== Macaca fascicularis COTL1 (Coactosin like F-actin binding protein 1) [A0A7N9D1Q3] ==

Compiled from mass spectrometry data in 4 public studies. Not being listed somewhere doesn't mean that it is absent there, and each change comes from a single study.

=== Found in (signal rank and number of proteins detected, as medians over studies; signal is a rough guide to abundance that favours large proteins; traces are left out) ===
  spinal cord [#520 of 5200 (1 study)]
  liver [#640 of 4300 (1 study)]
  cerebrospinal fluid [#300 of 640 (1 study)]
  cerebral cortex [#1200 of 5300 (1 study)]

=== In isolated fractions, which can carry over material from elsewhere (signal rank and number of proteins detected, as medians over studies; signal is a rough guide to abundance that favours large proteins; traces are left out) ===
  cerebral cortex, synaptosomes [#1600 of 7900 (1 study)]